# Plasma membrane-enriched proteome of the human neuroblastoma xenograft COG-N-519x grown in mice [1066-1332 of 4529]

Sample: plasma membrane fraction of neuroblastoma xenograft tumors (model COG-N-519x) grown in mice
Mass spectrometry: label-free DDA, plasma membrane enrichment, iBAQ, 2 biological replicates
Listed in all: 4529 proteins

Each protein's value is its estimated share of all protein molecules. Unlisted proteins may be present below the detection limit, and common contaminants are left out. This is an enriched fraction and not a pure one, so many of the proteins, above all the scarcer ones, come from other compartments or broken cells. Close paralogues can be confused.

| rank | gene | accession | protein name | abundance (ppm) | seen in |
| --- | --- | --- | --- | --- | --- |
| 1066 | NASP | P49321 | Nuclear autoantigenic sperm protein | 110 | 2/2 |
| 1067 | PSMC1 | P62191 | 26S proteasome regulatory subunit 4 | 110 | 2/2 |
| 1068 | ACSL3 | O95573 | Fatty acid CoA ligase Acsl3 | 110 | 2/2 |
| 1069 | ARFRP1 | Q13795 | ADP-ribosylation factor-related protein 1 | 110 | 2/2 |
| 1070 | PSMD2 | Q13200 | 26S proteasome non-ATPase regulatory subunit 2 | 110 | 2/2 |
| 1071 | HS6ST2 | Q96MM7 | Heparan-sulfate 6-O-sulfotransferase 2 | 100 | 2/2 |
| 1072 | SNRPD2 | P62316 | Small nuclear ribonucleoprotein Sm D2 | 100 | 2/2 |
| 1073 | MSMO1 | Q15800 | Methylsterol monooxygenase 1 | 100 | 2/2 |
| 1074 | CXADR | P78310 | Coxsackievirus and adenovirus receptor | 100 | 2/2 |
| 1075 | BUB3 | O43684 | Mitotic checkpoint protein BUB3 | 100 | 2/2 |
| 1076 | CLPB | Q9H078 | Mitochondrial disaggregase | 100 | 2/2 |
| 1077 | CYBC1 | Q9BQA9 | Cytochrome b-245 chaperone 1 | 100 | 2/2 |
| 1078 | HSPA13 | P48723 | Heat shock 70 kDa protein 13 | 100 | 2/2 |
| 1079 | ALB | P02768 | Albumin | 100 | 2/2 |
| 1080 | SYNGR2 | O43760 | Synaptogyrin-2 | 100 | 2/2 |
| 1081 | FAM162A | Q96A26 | Protein FAM162A | 100 | 2/2 |
| 1082 | SYNE1 | Q8NF91 | Nesprin-1 | 100 | 2/2 |
| 1083 | CD151 | P48509 | CD151 antigen | 100 | 2/2 |
| 1084 | PFKM | P08237 | ATP-dependent 6-phosphofructokinase, muscle type | 100 | 2/2 |
| 1085 | ITM2C | Q9NQX7 | Integral membrane protein 2C | 100 | 2/2 |
| 1086 | NDUFV3 | P56181 | NADH dehydrogenase [ubiquinone] flavoprotein 3, mitochondrial | 100 | 2/2 |
| 1087 | CDC37 | Q16543 | Hsp90 co-chaperone Cdc37 | 100 | 2/2 |
| 1088 | DHX15 | O43143 | ATP-dependent RNA helicase DHX15 | 100 | 2/2 |
| 1089 | FARP1 | Q9Y4F1 | FERM, ARHGEF and pleckstrin domain-containing protein 1 | 100 | 2/2 |
| 1090 | PSMA1 | P25786 | Proteasome subunit alpha type-1 | 100 | 2/2 |
| 1091 | SUGT1 | Q9Y2Z0 | Protein SGT1 homolog | 100 | 2/2 |
| 1092 | TOR1AIP1 | Q5JTV8 | Torsin-1A-interacting protein 1 | 100 | 2/2 |
| 1093 | ATIC | P31939 | Bifunctional purine biosynthesis protein ATIC | 100 | 2/2 |
| 1094 | TMED1 | Q13445 | Transmembrane emp24 domain-containing protein 1 | 100 | 2/2 |
| 1095 | SYP | P08247 | Synaptophysin | 100 | 1/2 |
| 1096 | SLC29A1 | Q99808 | Equilibrative nucleoside transporter 1 | 100 | 2/2 |
| 1097 | TMEM30A | Q9NV96 | Cell cycle control protein 50A | 100 | 2/2 |
| 1098 | AP2M1 | Q96CW1 | AP-2 complex subunit mu | 100 | 2/2 |
| 1099 | RPS18 | P62269 | Small ribosomal subunit protein uS13 | 100 | 2/2 |
| 1100 | EPHB2 | P29323 | Ephrin type-B receptor 2 | 100 | 2/2 |
| 1101 | TMED3 | Q9Y3Q3 | Transmembrane emp24 domain-containing protein 3 | 100 | 2/2 |
| 1102 | MAVS | Q7Z434 | Mitochondrial antiviral-signaling protein | 100 | 2/2 |
| 1103 | HSPA12A | O43301 | Heat shock 70 kDa protein 12A | 100 | 2/2 |
| 1104 | ANP32B | Q92688 | Acidic leucine-rich nuclear phosphoprotein 32 family member B | 100 | 2/2 |
| 1105 | VAMP7 | P51809 | Vesicle-associated membrane protein 7 | 100 | 2/2 |
| 1106 | RUFY3 | Q7L099 | Protein RUFY3 | 100 | 2/2 |
| 1107 | PSMD13 | Q9UNM6 | 26S proteasome non-ATPase regulatory subunit 13 | 100 | 2/2 |
| 1108 | TFG | Q92734 | Protein TFG | 100 | 2/2 |
| 1109 | YIPF3 | Q9GZM5 | Protein YIPF3 | 100 | 2/2 |
| 1110 | ITPA | Q9BY32 | Inosine triphosphate pyrophosphatase | 100 | 2/2 |
| 1111 | SPTLC2 | O15270 | Serine palmitoyltransferase 2 | 100 | 2/2 |
| 1112 | LRPPRC | P42704 | Leucine-rich PPR motif-containing protein, mitochondrial | 99 | 2/2 |
| 1113 | PRXL2A | Q9BRX8 | Peroxiredoxin-like 2A | 99 | 2/2 |
| 1114 | EIF3L | Q9Y262 | Eukaryotic translation initiation factor 3 subunit L | 99 | 2/2 |
| 1115 | DR1 | Q01658 | Protein Dr1 | 99 | 2/2 |
| 1116 | NCBP1 | Q09161 | Nuclear cap-binding protein subunit 1 | 99 | 2/2 |
| 1117 | PIP4P2 | Q8N4L2 | Type 2 phosphatidylinositol 4,5-bisphosphate 4-phosphatase | 99 | 2/2 |
| 1118 | M6PR | P20645 | Cation-dependent mannose-6-phosphate receptor | 98 | 2/2 |
| 1119 | STX8 | Q9UNK0 | Syntaxin-8 | 98 | 2/2 |
| 1120 | HSPA4 | P34932 | Heat shock 70 kDa protein 4 | 98 | 2/2 |
| 1121 | TMX2 | Q9Y320 | Thioredoxin-related transmembrane protein 2 | 98 | 2/2 |
| 1122 | FKBP1A | P62942 | Peptidyl-prolyl cis-trans isomerase FKBP1A | 98 | 2/2 |
| 1123 | APPL1 | Q9UKG1 | DCC-interacting protein 13-alpha | 98 | 2/2 |
| 1124 | AP2S1 | P53680 | AP-2 complex subunit sigma | 98 | 2/2 |
| 1125 | UBL4A | P11441 | Ubiquitin-like protein 4A | 98 | 2/2 |
| 1126 | PABPC1 | P11940 | Polyadenylate-binding protein 1 | 97 | 2/2 |
| 1127 | ARMCX3 | Q9UH62 | Armadillo repeat-containing X-linked protein 3 | 97 | 2/2 |
| 1128 | TNFAIP8L2 | Q6P589 | Tumor necrosis factor alpha-induced protein 8-like protein 2 | 97 | 1/2 |
| 1129 | NTMT1 | Q9BV86 | N-terminal Xaa-Pro-Lys N-methyltransferase 1 | 97 | 2/2 |
| 1130 | ATP2B3 | Q16720 | Plasma membrane calcium-transporting ATPase 3 | 96 | 2/2 |
| 1131 | SRP72 | O76094 | Signal recognition particle subunit SRP72 | 96 | 2/2 |
| 1132 | GOSR1 | O95249 | Golgi SNAP receptor complex member 1 | 96 | 2/2 |
| 1133 | TMEM11 | P17152 | Transmembrane protein 11, mitochondrial | 96 | 2/2 |
| 1134 | SRM | P19623 | Spermidine synthase | 95 | 2/2 |
| 1135 | SRP14 | P37108 | Signal recognition particle 14 kDa protein | 95 | 2/2 |
| 1136 | G6PC3 | Q9BUM1 | Glucose-6-phosphatase 3 | 95 | 2/2 |
| 1137 | FKBP10 | Q96AY3 | Peptidyl-prolyl cis-trans isomerase FKBP10 | 95 | 2/2 |
| 1138 | PDHA1 | P08559 | Pyruvate dehydrogenase E1 component subunit alpha, somatic form, mitochondrial | 95 | 2/2 |
| 1139 | FKBP11 | Q9NYL4 | Peptidyl-prolyl cis-trans isomerase FKBP11 | 95 | 2/2 |
| 1140 | RETREG3 | Q86VR2 | Reticulophagy regulator 3 | 95 | 2/2 |
| 1141 | SGTA | O43765 | Small glutamine-rich tetratricopeptide repeat-containing protein alpha | 95 | 2/2 |
| 1142 | BTF3L4 | Q96K17 | Transcription factor BTF3 homolog 4 | 94 | 2/2 |
| 1143 | STX10 | O60499 | Syntaxin-10 | 94 | 2/2 |
| 1144 | PRNP | P04156 | Major prion protein | 94 | 2/2 |
| 1145 | CSRP1 | P21291 | Cysteine and glycine-rich protein 1 | 94 | 2/2 |
| 1146 | WDFY1 | Q8IWB7 | WD repeat and FYVE domain-containing protein 1 | 94 | 2/2 |
| 1147 | XXYLT1 | Q8NBI6 | Xyloside xylosyltransferase 1 | 94 | 2/2 |
| 1148 | WDR77 | Q9BQA1 | Methylosome protein WDR77 | 94 | 2/2 |
| 1149 | TRIP13 | Q15645 | Pachytene checkpoint protein 2 homolog | 94 | 2/2 |
| 1150 | HMGB3 | O15347 | High mobility group protein B3 | 94 | 2/2 |
| 1151 | CLTA | P09496 | Clathrin light chain A | 94 | 2/2 |
| 1152 | GPR107 | Q5VW38 | Protein GPR107 | 94 | 2/2 |
| 1153 | RTCB | Q9Y3I0 | RNA-splicing ligase RtcB homolog | 94 | 2/2 |
| 1154 | YIPF6 | Q96EC8 | Protein YIPF6 | 94 | 2/2 |
| 1155 | HIKESHI | Q53FT3 | Protein Hikeshi | 93 | 2/2 |
| 1156 | POR | P16435 | NADPH--cytochrome P450 reductase | 93 | 2/2 |
| 1157 | CS | O75390 | Citrate synthase, mitochondrial | 93 | 2/2 |
| 1158 | AGPAT1 | Q99943 | 1-acyl-sn-glycerol-3-phosphate acyltransferase alpha | 93 | 2/2 |
| 1159 | SLIRP | Q9GZT3 | SRA stem-loop-interacting RNA-binding protein, mitochondrial | 93 | 2/2 |
| 1160 | IARS1 | P41252 | Isoleucine--tRNA ligase, cytoplasmic | 93 | 2/2 |
| 1161 | CLCN7 | P51798 | H(+)/Cl(-) exchange transporter 7 | 92 | 2/2 |
| 1162 | SEZ6L2 | Q6UXD5 | Seizure 6-like protein 2 | 92 | 2/2 |
| 1163 | SHMT2 | P34897 | Serine hydroxymethyltransferase, mitochondrial | 92 | 2/2 |
| 1164 | SELENOI | Q9C0D9 | Ethanolaminephosphotransferase 1 | 92 | 1/2 |
| 1165 | RPS2 | P15880 | Small ribosomal subunit protein uS5 | 92 | 2/2 |
| 1166 | UBA2 | Q9UBT2 | SUMO-activating enzyme subunit 2 | 92 | 2/2 |
| 1167 | DDX39A | O00148 | ATP-dependent RNA helicase DDX39A | 92 | 2/2 |
| 1168 | DEGS1 | O15121 | Sphingolipid delta(4)-desaturase DES1 | 92 | 2/2 |
| 1169 | VMP1 | Q96GC9 | Vacuole membrane protein 1 | 91 | 2/2 |
| 1170 | CHLSN | Q9BRJ6 | Protein cholesin | 91 | 2/2 |
| 1171 | MIF | P14174 | Macrophage migration inhibitory factor | 91 | 2/2 |
| 1172 | SCG2 | P13521 | Secretogranin-2 | 91 | 2/2 |
| 1173 | ATP11A | P98196 | Phospholipid-transporting ATPase IH | 91 | 2/2 |
| 1174 | TMEM184C | Q9NVA4 | Transmembrane protein 184C | 91 | 2/2 |
| 1175 | PSMD10 | O75832 | 26S proteasome non-ATPase regulatory subunit 10 | 91 | 2/2 |
| 1176 | VPS35 | Q96QK1 | Vacuolar protein sorting-associated protein 35 | 91 | 2/2 |
| 1177 | SCFD1 | Q8WVM8 | Sec1 family domain-containing protein 1 | 91 | 2/2 |
| 1178 | PTPA | Q15257 | Serine/threonine-protein phosphatase 2A activator | 91 | 2/2 |
| 1179 | FGG | P02679 | Fibrinogen gamma chain | 90 | 2/2 |
| 1180 | PSMA4 | P25789 | Proteasome subunit alpha type-4 | 90 | 2/2 |
| 1181 | BET1 | O15155 | BET1 homolog | 90 | 2/2 |
| 1182 | BORCS7 | Q96B45 | BLOC-1-related complex subunit 7 | 89 | 2/2 |
| 1183 | CAP1 | Q01518 | Adenylyl cyclase-associated protein 1 | 89 | 2/2 |
| 1184 | RAB33A | Q14088 | Ras-related protein Rab-33A | 89 | 2/2 |
| 1185 | RSL1D1 | O76021 | Ribosomal L1 domain-containing protein 1 | 89 | 2/2 |
| 1186 | SRPRA | P08240 | Signal recognition particle receptor subunit alpha | 88 | 2/2 |
| 1187 | KRAS | P01116 | GTPase KRas | 88 | 2/2 |
| 1188 | PIGU | Q9H490 | GPI-anchor transamidase component PIGU | 88 | 2/2 |
| 1189 | PSEN1 | P49768 | Presenilin-1 | 88 | 2/2 |
| 1190 | BID | P55957 | BH3-interacting domain death agonist | 87 | 2/2 |
| 1191 | NDUFAF4 | Q9P032 | NADH dehydrogenase [ubiquinone] 1 alpha subcomplex assembly factor 4 | 87 | 2/2 |
| 1192 | EZR | P15311 | Ezrin | 87 | 2/2 |
| 1193 | SDF2 | Q99470 | Stromal cell-derived factor 2 | 87 | 2/2 |
| 1194 | PRMT1 | Q99873 | Protein arginine N-methyltransferase 1 | 87 | 2/2 |
| 1195 | TRA2B | P62995 | Transformer-2 protein homolog beta | 87 | 2/2 |
| 1196 | SEC62 | Q99442 | Translocation protein SEC62 | 87 | 2/2 |
| 1197 | SLC39A14 | Q15043 | Metal cation symporter ZIP14 | 87 | 2/2 |
| 1198 | ORAI2 | Q96SN7 | Protein orai-2 | 87 | 2/2 |
| 1199 | ERGIC3 | Q9Y282 | Endoplasmic reticulum-Golgi intermediate compartment protein 3 | 87 | 2/2 |
| 1200 | FNDC3A | Q9Y2H6 | Fibronectin type-III domain-containing protein 3A | 86 | 2/2 |
| 1201 | DYNC1LI2 | O43237 | Cytoplasmic dynein 1 light intermediate chain 2 | 86 | 2/2 |
| 1202 | PGLS | O95336 | 6-phosphogluconolactonase | 86 | 2/2 |
| 1203 | MAGED2 | Q9UNF1 | Melanoma-associated antigen D2 | 86 | 2/2 |
| 1204 | EFTUD2 | Q15029 | 116 kDa U5 small nuclear ribonucleoprotein component | 85 | 2/2 |
| 1205 | SNRPD3 | P62318 | Small nuclear ribonucleoprotein Sm D3 | 85 | 2/2 |
| 1206 | DEK | P35659 | Protein DEK | 85 | 2/2 |
| 1207 | RPA1 | P27694 | Replication protein A 70 kDa DNA-binding subunit | 85 | 2/2 |
| 1208 | ABCB7 | O75027 | Iron-sulfur clusters transporter ABCB7, mitochondrial | 85 | 2/2 |
| 1209 | EIF4H | Q15056 | Eukaryotic translation initiation factor 4H | 85 | 2/2 |
| 1210 | CDH13 | P55290 | Cadherin-13 | 85 | 2/2 |
| 1211 | OGFOD3 | Q6PK18 | 2-oxoglutarate and iron-dependent oxygenase domain-containing protein 3 | 85 | 2/2 |
| 1212 | DARS1 | P14868 | Aspartate--tRNA ligase, cytoplasmic | 85 | 2/2 |
| 1213 | CLN6 | Q9NWW5 | Ceroid-lipofuscinosis neuronal protein 6 | 84 | 2/2 |
| 1214 | DRAM2 | Q6UX65 | DNA damage-regulated autophagy modulator protein 2 | 84 | 2/2 |
| 1215 | SMS | P52788 | Spermine synthase | 84 | 2/2 |
| 1216 | SUB1 | P53999 | Activated RNA polymerase II transcriptional coactivator p15 | 84 | 2/2 |
| 1217 | SURF1 | Q15526 | Surfeit locus protein 1 | 84 | 2/2 |
| 1218 | TFAM | Q00059 | Transcription factor A, mitochondrial | 84 | 2/2 |
| 1219 | NDRG4 | Q9ULP0 | Protein NDRG4 | 84 | 2/2 |
| 1220 | GPN2 | Q9H9Y4 | GPN-loop GTPase 2 | 84 | 1/2 |
| 1221 | AASDHPPT | Q9NRN7 | L-aminoadipate-semialdehyde dehydrogenase-phosphopantetheinyl transferase | 84 | 2/2 |
| 1222 | EIF2S2 | P20042 | Eukaryotic translation initiation factor 2 subunit 2 | 83 | 2/2 |
| 1223 | SYPL1 | Q16563 | Synaptophysin-like protein 1 | 83 | 1/2 |
| 1224 | SPTBN2 | O15020 | Spectrin beta chain, non-erythrocytic 2 | 83 | 2/2 |
| 1225 | TIMM10 | P62072 | Mitochondrial import inner membrane translocase subunit Tim10 | 83 | 2/2 |
| 1226 | PEX14 | O75381 | Peroxisomal membrane protein PEX14 | 83 | 2/2 |
| 1227 | ADD1 | P35611 | Alpha-adducin | 82 | 2/2 |
| 1228 | TNPO1 | Q92973 | Transportin-1 | 82 | 2/2 |
| 1229 | COA4 | Q9NYJ1 | Cytochrome c oxidase assembly factor 4 homolog, mitochondrial | 82 | 2/2 |
| 1230 | HSD17B4 | P51659 | Peroxisomal multifunctional enzyme type 2 | 82 | 2/2 |
| 1231 | MCM3 | P25205 | DNA replication licensing factor MCM3 | 82 | 2/2 |
| 1232 | ACTL6A | O96019 | Actin-like protein 6A | 82 | 2/2 |
| 1233 | PPIC | P45877 | Peptidyl-prolyl cis-trans isomerase C | 82 | 2/2 |
| 1234 | H1-4 | P10412 | Histone H1.4 | 82 | 2/2 |
| 1235 | PSMB1 | P20618 | Proteasome subunit beta type-1 | 82 | 2/2 |
| 1236 | LEMD2 | Q8NC56 | LEM domain-containing protein 2 | 81 | 2/2 |
| 1237 | AAAS | Q9NRG9 | Aladin | 81 | 2/2 |
| 1238 | ENO2 | P09104 | Gamma-enolase | 81 | 2/2 |
| 1239 | NAT14 | Q8WUY8 | Probable N-acetyltransferase 14 | 81 | 2/2 |
| 1240 | CKS1B | P61024 | Cyclin-dependent kinases regulatory subunit 1 | 81 | 2/2 |
| 1241 | HNRNPM | P52272 | Heterogeneous nuclear ribonucleoprotein M | 81 | 2/2 |
| 1242 | PSMD12 | O00232 | 26S proteasome non-ATPase regulatory subunit 12 | 80 | 2/2 |
| 1243 | AKAP1 | Q92667 | A-kinase anchor protein 1, mitochondrial | 80 | 2/2 |
| 1244 | GPD2 | P43304 | Glycerol-3-phosphate dehydrogenase, mitochondrial | 80 | 2/2 |
| 1245 | RPA2 | P15927 | Replication protein A 32 kDa subunit | 80 | 2/2 |
| 1246 | PSMA2 | P25787 | Proteasome subunit alpha type-2 | 80 | 2/2 |
| 1247 | NRSN2 | Q9GZP1 | Neurensin-2 | 80 | 2/2 |
| 1248 | COX20 | Q5RI15 | Cytochrome c oxidase assembly protein COX20, mitochondrial | 80 | 2/2 |
| 1249 | NDUFAB1 | O14561 | Acyl carrier protein, mitochondrial | 79 | 2/2 |
| 1250 | PTGES2 | Q9H7Z7 | Prostaglandin E synthase 2 | 79 | 2/2 |
| 1251 | CLIC4 | Q9Y696 | Chloride intracellular channel protein 4 | 79 | 2/2 |
| 1252 | STT3B | Q8TCJ2 | Dolichyl-diphosphooligosaccharide--protein glycosyltransferase subunit STT3B | 79 | 2/2 |
| 1253 | NFXL1 | Q6ZNB6 | NF-X1-type zinc finger protein NFXL1 | 79 | 2/2 |
| 1254 | NENF | Q9UMX5 | Neudesin | 79 | 2/2 |
| 1255 | REEP5 | Q00765 | Receptor expression-enhancing protein 5 | 79 | 2/2 |
| 1256 | GLMP | Q8WWB7 | Glycosylated lysosomal membrane protein | 79 | 2/2 |
| 1257 | SLC35B2 | Q8TB61 | Adenosine 3'-phospho 5'-phosphosulfate transporter 1 | 79 | 2/2 |
| 1258 | DDX1 | Q92499 | ATP-dependent RNA helicase DDX1 | 79 | 2/2 |
| 1259 | IDH2 | P48735 | Isocitrate dehydrogenase [NADP], mitochondrial | 79 | 2/2 |
| 1260 | HNRNPDL | O14979 | Heterogeneous nuclear ribonucleoprotein D-like | 78 | 2/2 |
| 1261 | DNAJC13 | O75165 | DnaJ homolog subfamily C member 13 | 78 | 2/2 |
| 1262 | ANK2 | Q01484 | Ankyrin-2 | 78 | 2/2 |
| 1263 | PFN2 | P35080 | Profilin-2 | 78 | 2/2 |
| 1264 | ODR4 | Q5SWX8 | Protein odr-4 homolog | 78 | 2/2 |
| 1265 | PNKD | Q8N490 | Probable thioesterase PNKD | 78 | 2/2 |
| 1266 | CEND1 | Q8N111 | Cell cycle exit and neuronal differentiation protein 1 | 78 | 2/2 |
| 1267 | THEM6 | Q8WUY1 | Protein THEM6 | 77 | 2/2 |
| 1268 | MATR3 | P43243 | Matrin-3 | 77 | 2/2 |
| 1269 | MARS1 | P56192 | Methionine--tRNA ligase, cytoplasmic | 77 | 2/2 |
| 1270 | TGOLN2 | O43493 | Trans-Golgi network integral membrane protein 2 | 77 | 2/2 |
| 1271 | KPNA2 | P52292 | Importin subunit alpha-1 | 77 | 2/2 |
| 1272 | EIF4G1 | Q04637 | Eukaryotic translation initiation factor 4 gamma 1 | 77 | 2/2 |
| 1273 | AIP | O00170 | AH receptor-interacting protein | 77 | 2/2 |
| 1274 | CCDC134 | Q9H6E4 | Coiled-coil domain-containing protein 134 | 77 | 2/2 |
| 1275 | CBS | P35520 | Cystathionine beta-synthase | 77 | 2/2 |
| 1276 | SLC30A9 | Q6PML9 | Proton-coupled zinc antiporter SLC30A9, mitochondrial | 77 | 2/2 |
| 1277 | AKR1A1 | P14550 | Aldo-keto reductase family 1 member A1 | 76 | 2/2 |
| 1278 | ARHGAP1 | Q07960 | Rho GTPase-activating protein 1 | 76 | 2/2 |
| 1279 | LSG1 | Q9H089 | Large subunit GTPase 1 homolog | 76 | 2/2 |
| 1280 | PPM1G | O15355 | Protein phosphatase 1G | 76 | 2/2 |
| 1281 | DNAJC3 | Q13217 | DnaJ homolog subfamily C member 3 | 76 | 2/2 |
| 1282 | FAM20B | O75063 | Glycosaminoglycan xylosylkinase | 76 | 2/2 |
| 1283 | TMPO | P42166 | Lamina-associated polypeptide 2, isoform alpha | 76 | 2/2 |
| 1284 | AIMP2 | Q13155 | Aminoacyl tRNA synthase complex-interacting multifunctional protein 2 | 76 | 2/2 |
| 1285 | SARM1 | Q6SZW1 | NAD(+) hydrolase SARM1 | 76 | 2/2 |
| 1286 | NRP1 | O14786 | Neuropilin-1 | 76 | 2/2 |
| 1287 | BPNT2 | Q9NX62 | Golgi-resident adenosine 3',5'-bisphosphate 3'-phosphatase | 76 | 2/2 |
| 1288 | RIC8A | Q9NPQ8 | Chaperone Ric-8A | 76 | 2/2 |
| 1289 | SNF8 | Q96H20 | Vacuolar-sorting protein SNF8 | 75 | 2/2 |
| 1290 | DBNL | Q9UJU6 | Drebrin-like protein | 75 | 2/2 |
| 1291 | ZW10 | O43264 | Centromere/kinetochore protein zw10 homolog | 75 | 2/2 |
| 1292 | AGPAT4 | Q9NRZ5 | 1-acyl-sn-glycerol-3-phosphate acyltransferase delta | 75 | 2/2 |
| 1293 | MARCHF5 | Q9NX47 | E3 ubiquitin-protein ligase MARCHF5 | 75 | 2/2 |
| 1294 | AFG3L2 | Q9Y4W6 | Mitochondrial inner membrane m-AAA protease component AFG3L2 | 75 | 2/2 |
| 1295 | TMX3 | Q96JJ7 | Protein disulfide-isomerase TMX3 | 75 | 2/2 |
| 1296 | PRPSAP1 | Q14558 | Phosphoribosyl pyrophosphate synthase-associated protein 1 | 75 | 2/2 |
| 1297 | BAK1 | Q16611 | Bcl-2 homologous antagonist/killer | 74 | 2/2 |
| 1298 | SETDB1 | Q15047 | Histone-lysine N-methyltransferase SETDB1 | 74 | 2/2 |
| 1299 | KPNA3 | O00505 | Importin subunit alpha-4 | 74 | 2/2 |
| 1300 | RBBP7 | Q16576 | Histone-binding protein RBBP7 | 74 | 2/2 |
| 1301 | NECTIN1 | Q15223 | Nectin-1 | 74 | 2/2 |
| 1302 | ACP2 | P11117 | Lysosomal acid phosphatase | 74 | 2/2 |
| 1303 | UBE2M | P61081 | NEDD8-conjugating enzyme Ubc12 | 74 | 2/2 |
| 1304 | NUP155 | O75694 | Nuclear pore complex protein Nup155 | 74 | 2/2 |
| 1305 | CPNE1 | Q99829 | Copine-1 | 74 | 2/2 |
| 1306 | TXN2 | Q99757 | Thioredoxin, mitochondrial | 74 | 2/2 |
| 1307 | GLB1L2 | Q8IW92 | Beta-galactosidase-1-like protein 2 | 73 | 2/2 |
| 1308 | GPC2 | Q8N158 | Glypican-2 | 73 | 2/2 |
| 1309 | CADM2 | Q8N3J6 | Cell adhesion molecule 2 | 73 | 2/2 |
| 1310 | PRPS2 | P11908 | Ribose-phosphate pyrophosphokinase 2 | 73 | 2/2 |
| 1311 | MTFP1 | Q9UDX5 | Mitochondrial fission process protein 1 | 73 | 2/2 |
| 1312 | SLC5A3 | P53794 | Sodium/myo-inositol cotransporter | 73 | 2/2 |
| 1313 | CHMP3 | Q9Y3E7 | Charged multivesicular body protein 3 | 73 | 2/2 |
| 1314 | TMEM132A | Q24JP5 | Transmembrane protein 132A | 73 | 2/2 |
| 1315 | TMT1A | Q9H8H3 | Thiol S-methyltransferase TMT1A | 73 | 2/2 |
| 1316 | PTPRF | P10586 | Receptor-type tyrosine-protein phosphatase F | 73 | 2/2 |
| 1317 | RNF150 | Q9ULK6 | RING finger protein 150 | 72 | 2/2 |
| 1318 | DCTN1 | Q14203 | Dynactin subunit 1 | 72 | 2/2 |
| 1319 | CDO1 | Q16878 | Cysteine dioxygenase type 1 | 72 | 1/2 |
| 1320 | C6orf120 | Q7Z4R8 | UPF0669 protein C6orf120 | 72 | 2/2 |
| 1321 | NSFL1C | Q9UNZ2 | NSFL1 cofactor p47 | 72 | 2/2 |
| 1322 | ACOT7 | O00154 | Cytosolic acyl coenzyme A thioester hydrolase | 72 | 2/2 |
| 1323 | NIPA1 | Q7RTP0 | Magnesium transporter NIPA1 | 72 | 2/2 |
| 1324 | TAX1BP3 | O14907 | Tax1-binding protein 3 | 72 | 2/2 |
| 1325 | CAD | P27708 | Multifunctional protein CAD | 72 | 2/2 |
| 1326 | RAB22A | Q9UL26 | Ras-related protein Rab-22A | 72 | 2/2 |
| 1327 | WDR1 | O75083 | WD repeat-containing protein 1 | 72 | 2/2 |
| 1328 | RPA3 | P35244 | Replication protein A 14 kDa subunit | 72 | 2/2 |
| 1329 | MFN2 | O95140 | Mitofusin-2 | 71 | 2/2 |
| 1330 | TIMM10B | Q9Y5J6 | Mitochondrial import inner membrane translocase subunit Tim10 B | 71 | 2/2 |
| 1331 | CDK5 | Q00535 | Cyclin-dependent kinase 5 | 71 | 2/2 |
| 1332 | LDAH | Q9H6V9 | Lipid droplet-associated hydrolase | 71 | 2/2 |